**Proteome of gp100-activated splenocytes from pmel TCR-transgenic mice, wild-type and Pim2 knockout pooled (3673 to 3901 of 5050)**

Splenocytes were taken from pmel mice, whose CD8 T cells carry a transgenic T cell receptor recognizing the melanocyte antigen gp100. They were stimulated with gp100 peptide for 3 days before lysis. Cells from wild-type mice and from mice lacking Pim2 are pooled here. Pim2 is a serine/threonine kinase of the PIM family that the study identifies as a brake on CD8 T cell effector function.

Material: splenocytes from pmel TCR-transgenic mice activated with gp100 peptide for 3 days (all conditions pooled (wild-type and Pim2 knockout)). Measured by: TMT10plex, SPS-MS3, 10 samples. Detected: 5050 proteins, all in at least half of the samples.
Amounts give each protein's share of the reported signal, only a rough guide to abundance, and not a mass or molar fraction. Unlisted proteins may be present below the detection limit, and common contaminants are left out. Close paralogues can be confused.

3673. WW domain-binding protein 4 (Wbp4) | 8.1 ppm
3674. RING finger protein unkempt homolog (Unk) | 8.1 ppm
3675. B-cell lymphoma/leukemia 10 (Bcl10) | 8.1 ppm
3676. Inositol hexakisphosphate kinase 1 (Ip6k1) | 8.1 ppm
3677. Ankyrin repeat and MYND domain-containing protein 2 (Ankmy2) | 8.1 ppm
3678. SLAM family member 5 (Cd84) | 8.1 ppm
3679. Reticulocalbin-1 (Rcn1) | 8.1 ppm
3680. Ubiquitin-associated domain-containing protein 1 (Ubac1) | 8.1 ppm
3681. Granzyme C (Gzmc) | 8.1 ppm
3682. Protein MGARP (Mgarp) | 8.1 ppm
3683. ATP-dependent RNA helicase DDX50 (Ddx50) | 8.1 ppm
3684. Thioredoxin-interacting protein (Txnip) | 8.1 ppm
3685. STAM-binding protein (Stambp) | 8.1 ppm
3686. ER membrane protein complex subunit 6 (Emc6) | 8.1 ppm
3687. Dual specificity mitogen-activated protein kinase kinase 7 (Map2k7) | 8.1 ppm
3688. NAD kinase 2, mitochondrial (Nadk2) | 8.1 ppm
3689. RNA-binding protein 33 (Rbm33) | 8.1 ppm
3690. Dehydrogenase/reductase SDR family member 7 (Dhrs7) | 8 ppm
3691. Kinesin-like protein KIF3B (Kif3b/Kif3c) | 8 ppm
3692. Zinc finger protein 106 (Znf106) | 8 ppm
3693. Cation channel sperm-associated auxiliary subunit gamma 2 (Catsperg2/Catsperg1) | 8 ppm
3694. Rho GTPase-activating protein 27 (Arhgap27) | 8 ppm
3695. Pleckstrin homology domain-containing family G member 2 (Plekhg2) | 8 ppm
3696. Upstream-binding protein 1 (Ubp1) | 8 ppm
3697. SLAM family member 7 (Slamf7) | 8 ppm
3698. Suppressor of IKBKE 1 (Sike1) | 8 ppm
3699. Ran-binding protein 9 (Ranbp9) | 8 ppm
3700. Filamin A-interacting protein 1-like (Filip1l) | 8 ppm
3701. Centriolar coiled-coil protein of 110 kDa (Ccp110) | 8 ppm
3702. Interferon regulatory factor 2-binding protein 2 (Irf2bp2) | 8 ppm
3703. RNA-binding protein 12B-B (Rbm12b2/Rbm12b1) | 8 ppm
3704. Multiple myeloma tumor-associated protein 2 homolog (Mmtag2) | 7.9 ppm
3705. Protein mono-ADP-ribosyltransferase PARP10 (Parp10) | 7.9 ppm
3706. DNA replication complex GINS protein PSF1 (Gins1) | 7.9 ppm
3707. Selenoprotein S (Selenos) | 7.9 ppm
3708. Heat shock factor protein 1 (Hsf1) | 7.9 ppm
3709. Nucleolar protein 10 (Nol10) | 7.9 ppm
3710. Ribosome biogenesis protein SLX9 homolog (Slx9) | 7.9 ppm
3711. Transcription factor JunB (Junb) | 7.9 ppm
3712. Methyltransferase HEMK2 (Hemk2) | 7.9 ppm
3713. Polyhomeotic-like protein 2 (Phc2) | 7.9 ppm
3714. Polymerase delta-interacting protein 3 (Poldip3) | 7.9 ppm
3715. POU domain, class 2, transcription factor 1 (Pou2f1/Pou2f3) | 7.9 ppm
3716. Phosphoinositide 3-kinase adapter protein 1 (Pik3ap1) | 7.8 ppm
3717. BTB/POZ domain-containing adapter for CUL3-mediated RhoA degradation protein 3 (Kctd10) | 7.8 ppm
3718. Rho GTPase-activating protein 15 (Arhgap15) | 7.8 ppm
3719. Protein YIPF3 (Yipf3) | 7.8 ppm
3720. Arf-GAP domain and FG repeat-containing protein 2 (Agfg2) | 7.8 ppm
3721. Transmembrane protein 263 (Tmem263) | 7.8 ppm
3722. Zinc finger MYM-type protein 2 (Zmym2) | 7.8 ppm
3723. Protein NLRC5 (Nlrc5) | 7.8 ppm
3724. Forkhead box protein P4 (Foxp4) | 7.8 ppm
3725. Mitochondrial fission factor (Mff) | 7.7 ppm
3726. Tyrosyl-DNA phosphodiesterase 2 (Tdp2) | 7.7 ppm
3727. Probable phospholipid-transporting ATPase IIB (Atp9b) | 7.7 ppm
3728. Rab-like protein 3 (Rabl3) | 7.7 ppm
3729. ATP-binding cassette sub-family D member 1 (Abcd1) | 7.7 ppm
3730. Cell division cycle-associated protein 3 (Cdca3) | 7.7 ppm
3731. tRNA (adenine(58)-N(1))-methyltransferase catalytic subunit TRMT61A (Trmt61a) | 7.7 ppm
3732. Probable helicase with zinc finger domain (Helz) | 7.7 ppm
3733. General transcription and DNA repair factor IIH helicase subunit XPD (Ercc2) | 7.7 ppm
3734. Protein phosphatase inhibitor 2 (Ppp1r2) | 7.7 ppm
3735. Myeloid cell nuclear differentiation antigen-like protein (Mndal) | 7.7 ppm
3736. Synaptotagmin-like protein 1 (Sytl1) | 7.7 ppm
3737. Telomeric repeat-binding factor 2 (Terf2) | 7.7 ppm
3738. Serine/threonine-protein phosphatase 4 regulatory subunit 3B (Ppp4r3b) | 7.7 ppm
3739. 1-acyl-sn-glycerol-3-phosphate acyltransferase epsilon (Agpat5) | 7.7 ppm
3740. Exocyst complex component 8 (Exoc8) | 7.7 ppm
3741. Fibrous sheath-interacting protein 2 (Fsip2) | 7.7 ppm
3742. Cell cycle checkpoint protein RAD1 (Rad1) | 7.7 ppm
3743. Nucleolar protein 12 (Nol12) | 7.7 ppm
3744. Coiled-coil domain-containing protein 22 (Ccdc22) | 7.6 ppm
3745. Coiled-coil domain-containing protein 175 (Ccdc175) | 7.6 ppm
3746. Nonsense-mediated mRNA decay factor SMG9 (Smg9) | 7.6 ppm
3747. E3 ubiquitin-protein ligase MIB1 (Mib1) | 7.6 ppm
3748. Protein-arginine deiminase type-2 (Padi2) | 7.6 ppm
3749. CCR4-NOT transcription complex subunit 6 (Cnot6) | 7.6 ppm
3750. Protein dpy-30 homolog (Dpy30) | 7.6 ppm
3751. GPI-anchor transamidase component PIGS (Pigs) | 7.6 ppm
3752. E3 ubiquitin-protein ligase SHPRH (Shprh) | 7.6 ppm
3753. Golgi-resident adenosine 3',5'-bisphosphate 3'-phosphatase (Bpnt2) | 7.6 ppm
3754. Serine palmitoyltransferase 1 (Sptlc1) | 7.6 ppm
3755. TAF5-like RNA polymerase II p300/CBP-associated factor-associated factor 65 kDa subunit 5L (Taf5l) | 7.6 ppm
3756. Tether containing UBX domain for GLUT4 (Aspscr1) | 7.6 ppm
3757. SOSS complex subunit C (Inip) | 7.5 ppm
3758. DNA repair protein XRCC4 (Xrcc4) | 7.5 ppm
3759. M-phase phosphoprotein 8 (Mphosph8) | 7.5 ppm
3760. U6 snRNA phosphodiesterase 1 (Usb1) | 7.5 ppm
3761. Lysine-specific demethylase 6A (Kdm6a) | 7.5 ppm
3762. MICOS complex subunit Mic25 (Chchd6) | 7.5 ppm
3763. Nonsense-mediated mRNA decay factor SMG8 (Smg8) | 7.5 ppm
3764. ATP-dependent (S)-NAD(P)H-hydrate dehydratase (Naxd) | 7.5 ppm
3765. PCI domain-containing protein 2 (Pcid2) | 7.5 ppm
3766. DnaJ homolog subfamily C member 1 (Dnajc1) | 7.5 ppm
3767. Protein FAM177A1 (Fam177a1) | 7.5 ppm
3768. Histone chaperone ASF1B (Asf1b) | 7.4 ppm
3769. Small ribosomal subunit protein uS7m (Mrps7) | 7.4 ppm
3770. Activated CDC42 kinase 1 (Tnk2) | 7.4 ppm
3771. tRNA (guanine(26)-N(2))-dimethyltransferase (Trmt1) | 7.4 ppm
3772. Queuine tRNA-ribosyltransferase accessory subunit 2 (Qtrt2) | 7.4 ppm
3773. RUN and FYVE domain-containing protein 1 (Rufy1) | 7.4 ppm
3774. Epimerase family protein SDR39U1 (Sdr39u1) | 7.4 ppm
3775. Astrocytic phosphoprotein PEA-15 (Pea15) | 7.4 ppm
3776. RILP-like protein 2 (Rilpl2) | 7.4 ppm
3777. RAD51-associated protein 1 (Rad51ap1) | 7.3 ppm
3778. Serine protease HTRA2, mitochondrial (Htra2) | 7.3 ppm
3779. Protein cereblon (Crbn) | 7.3 ppm
3780. Protein farnesyltransferase subunit beta (Fntb) | 7.3 ppm
3781. Arginyl-tRNA--protein transferase 1 (Ate1) | 7.3 ppm
3782. Charged multivesicular body protein 5 (Chmp5) | 7.3 ppm
3783. Vacuolar protein sorting-associated protein 52 homolog (Vps52) | 7.3 ppm
3784. Nuclear receptor coactivator 6 (Ncoa6) | 7.3 ppm
3785. Ankyrin repeat domain-containing protein 39 (Ankrd39) | 7.3 ppm
3786. Methylcrotonoyl-CoA carboxylase beta chain, mitochondrial (Mccc2) | 7.3 ppm
3787. Endoplasmic reticulum metallopeptidase 1 (Ermp1) | 7.3 ppm
3788. Trafficking protein particle complex subunit 2-like protein (Trappc2l) | 7.3 ppm
3789. Ubiquinone biosynthesis protein COQ9, mitochondrial (Coq9) | 7.3 ppm
3790. Quinone oxidoreductase (Cryz) | 7.3 ppm
3791. Probable RNA polymerase II nuclear localization protein SLC7A6OS (Slc7a6os) | 7.3 ppm
3792. Mitochondrial peptide methionine sulfoxide reductase (Msra) | 7.3 ppm
3793. Cytotoxic T-lymphocyte protein 4 (Ctla4) | 7.3 ppm
3794. Caspase-1 (Casp1) | 7.3 ppm
3795. Ethanolamine kinase 1 (Etnk1) | 7.2 ppm
3796. Chromosome transmission fidelity protein 8 homolog (Chtf8) | 7.2 ppm
3797. Mitogen-activated protein kinase 7 (Mapk7) | 7.2 ppm
3798. Ubiquitin-conjugating enzyme E2 G1 (Ube2g1) | 7.2 ppm
3799. Conserved oligomeric Golgi complex subunit 5 (Cog5) | 7.2 ppm
3800. Non-lysosomal glucosylceramidase (Gba2) | 7.2 ppm
3801. Malonyl-CoA-acyl carrier protein transacylase, mitochondrial (Mcat) | 7.2 ppm
3802. WD repeat-containing protein 37 (Wdr37) | 7.2 ppm
3803. H(+)/Cl(-) exchange transporter 7 (Clcn7) | 7.2 ppm
3804. Protein max (Max) | 7.2 ppm
3805. Replication termination factor 2 (Rtf2) | 7.2 ppm
3806. COMM domain-containing protein 9 (Commd9) | 7.2 ppm
3807. Phenylalanine--tRNA ligase, mitochondrial (Fars2) | 7.2 ppm
3808. Large ribosomal subunit protein mL38 (Mrpl38) | 7.2 ppm
3809. Geranylgeranyl transferase type-2 subunit beta (Rabggtb) | 7.2 ppm
3810. mRNA (2'-O-methyladenosine-N(6)-)-methyltransferase (Pcif1) | 7.2 ppm
3811. Coiled-coil domain-containing protein 174 (Ccdc174) | 7.2 ppm
3812. ADP-ribosylation factor 4 (Arf4) | 7.2 ppm
3813. Cyclin-dependent kinase 5 (Cdk5) | 7.1 ppm
3814. Rab3 GTPase-activating protein non-catalytic subunit (Rab3gap2) | 7.1 ppm
3815. T-cell surface protein tactile (Cd96) | 7.1 ppm
3816. Hyccin (Hycc1) | 7.1 ppm
3817. Transcription initiation factor TFIID subunit 1 (Taf1) | 7.1 ppm
3818. Zinc finger E-box-binding homeobox 1 (Zeb1) | 7.1 ppm
3819. NAD-dependent protein deacylase sirtuin-6 (Sirt6) | 7.1 ppm
3820. Probable ribosome biogenesis protein RLP24 (Rsl24d1) | 7.1 ppm
3821. Ankyrin repeat and BTB/POZ domain-containing protein 2 (Abtb2) | 7.1 ppm
3822. Ladinin-1 (Lad1) | 7.1 ppm
3823. D-aminoacyl-tRNA deacylase 1 (Dtd1) | 7.1 ppm
3824. ATP synthase F(0) complex subunit k, mitochondrial (Atp5mk) | 7.1 ppm
3825. Regulator of G-protein signaling 14 (Rgs14) | 7.1 ppm
3826. AT-rich interactive domain-containing protein 4B (Arid4b) | 7 ppm
3827. Diphosphomevalonate decarboxylase (Mvd) | 7 ppm
3828. Early activation antigen CD69 (Cd69) | 7 ppm
3829. Metal-response element-binding transcription factor 2 (Mtf2) | 7 ppm
3830. Leukocyte antigen CD37 (Cd37) | 7 ppm
3831. L-selectin (Sell) | 7 ppm
3832. Branched-chain alpha-ketoacid dehydrogenase kinase (Bckdk) | 6.9 ppm
3833. Mitochondrial inner membrane m-AAA protease component AFG3L1 (Afg3l1) | 6.9 ppm
3834. Cyclin-dependent kinase 17 (Cdk17) | 6.9 ppm
3835. Lysine-specific demethylase 5A (Kdm5a) | 6.9 ppm
3836. E3 ubiquitin-protein ligase RAD18 (Rad18) | 6.9 ppm
3837. Serum paraoxonase/arylesterase 2 (Pon2) | 6.9 ppm
3838. Protein KTI12 homolog (Kti12) | 6.9 ppm
3839. Lymphoid enhancer-binding factor 1 (Lef1) | 6.9 ppm
3840. Zinc finger protein Helios (Ikzf2) | 6.9 ppm
3841. Bis(monoacylglycero)phosphate synthase CLN5 (Cln5) | 6.9 ppm
3842. Mitochondrial tRNA-specific 2-thiouridylase 1 (Trmu) | 6.9 ppm
3843. Liprin-alpha-3 (Ppfia3/Ppfia2) | 6.9 ppm
3844. tRNA (guanine(10)-N(2))-methyltransferase TRMT11 (Trmt11) | 6.9 ppm
3845. NF-kappa-B inhibitor epsilon (Nfkbie) | 6.9 ppm
3846. GTPase Era, mitochondrial (Eral1) | 6.9 ppm
3847. Trafficking protein particle complex subunit 13 (Trappc13) | 6.9 ppm
3848. Msx2-interacting protein (Spen) | 6.9 ppm
3849. Histone-lysine N-methyltransferase 2D (Kmt2d) | 6.8 ppm
3850. Glucocorticoid modulatory element-binding protein 1 (Gmeb1) | 6.8 ppm
3851. ADP-ribosylation factor-like protein 2-binding protein (Arl2bp) | 6.8 ppm
3852. BRD4-interacting chromatin-remodeling complex-associated protein (Bicra) | 6.8 ppm
3853. ETS domain-containing protein Elk-4 (Elk4) | 6.8 ppm
3854. Protein FAM32A (Fam32a) | 6.8 ppm
3855. Receptor-type tyrosine-protein phosphatase alpha (Ptpra) | 6.8 ppm
3856. Protein O-glucosyltransferase 2 (Poglut2) | 6.8 ppm
3857. Cytochrome c oxidase assembly factor 6 homolog (Coa6) | 6.8 ppm
3858. Guanine nucleotide-binding protein-like 3-like protein (Gnl3l) | 6.8 ppm
3859. Vacuolar protein sorting-associated protein 16 homolog (Vps16) | 6.8 ppm
3860. Pre-mRNA-splicing factor SYF2 (Syf2) | 6.8 ppm
3861. ATP-dependent RNA helicase DDX3Y (Ddx3y) | 6.7 ppm
3862. C2 domain-containing protein 5 (C2cd5) | 6.7 ppm
3863. Quinone oxidoreductase-like protein 1 (Cryzl1) | 6.7 ppm
3864. DNA replication complex GINS protein PSF2 (Gins2) | 6.7 ppm
3865. Epithelial-stromal interaction protein 1 (Epsti1) | 6.7 ppm
3866. NF-kappa-B-repressing factor (Nkrf) | 6.7 ppm
3867. FHF complex subunit HOOK interacting protein 2A (Fhip2a) | 6.7 ppm
3868. COP9 signalosome complex subunit 8 (Cops8) | 6.7 ppm
3869. V-type proton ATPase 116 kDa subunit a 2 (Atp6v0a2) | 6.7 ppm
3870. Upstream stimulatory factor 2 (Usf2) | 6.7 ppm
3871. General transcription factor IIH subunit 4 (Gtf2h4) | 6.7 ppm
3872. SAGA-associated factor 29 (Sgf29) | 6.6 ppm
3873. Peroxisomal ATPase PEX1 (Pex1) | 6.6 ppm
3874. Chromodomain-helicase-DNA-binding protein 7 (Chd7) | 6.6 ppm
3875. Retinoblastoma-like protein 1 (Rbl1) | 6.6 ppm
3876. Transcriptional adapter 1 (Tada1) | 6.6 ppm
3877. Cytoskeleton-associated protein 4 (Ckap4) | 6.6 ppm
3878. Phosphatidylinositol 3-kinase regulatory subunit beta (Pik3r2) | 6.6 ppm
3879. TRAF family member-associated NF-kappa-B activator (Tank) | 6.6 ppm
3880. Sideroflexin-3 (Sfxn3) | 6.6 ppm
3881. Gamma-taxilin (Txlng) | 6.6 ppm
3882. AP-4 complex subunit epsilon-1 (Ap4e1) | 6.6 ppm
3883. General transcription factor IIE subunit 2 (Gtf2e2) | 6.6 ppm
3884. DNA topoisomerase 3-beta-1 (Top3b) | 6.6 ppm
3885. Rapamycin-insensitive companion of mTOR (Rictor) | 6.5 ppm
3886. Mitochondrial potassium channel ATP-binding subunit (Abcb8) | 6.5 ppm
3887. Protection of telomeres protein 1 (Pot1) | 6.5 ppm
3888. Torsin-2A (Tor2a) | 6.5 ppm
3889. Outer dense fiber protein 2 (Odf2) | 6.5 ppm
3890. Cadherin EGF LAG seven-pass G-type receptor 2 (Celsr2) | 6.5 ppm
3891. Inactive hydroxysteroid dehydrogenase-like protein 1 (Hsdl1) | 6.5 ppm
3892. von Hippel-Lindau disease tumor suppressor (Vhl) | 6.5 ppm
3893. CD226 antigen (Cd226) | 6.5 ppm
3894. Lysosomal alpha-glucosidase (Gaa) | 6.5 ppm
3895. Uridine-cytidine kinase-like 1 (Uckl1) | 6.4 ppm
3896. Ribose-5-phosphate isomerase (Rpia) | 6.4 ppm
3897. A-kinase anchor protein 8-like (Akap8l) | 6.4 ppm
3898. Echinoderm microtubule-associated protein-like 3 (Eml3) | 6.4 ppm
3899. Sequestosome-1 (Sqstm1) | 6.4 ppm
3900. Pseudouridylate synthase TRUB1 (Trub1) | 6.4 ppm
3901. Centrosomal protein of 128 kDa (Cep128) | 6.4 ppm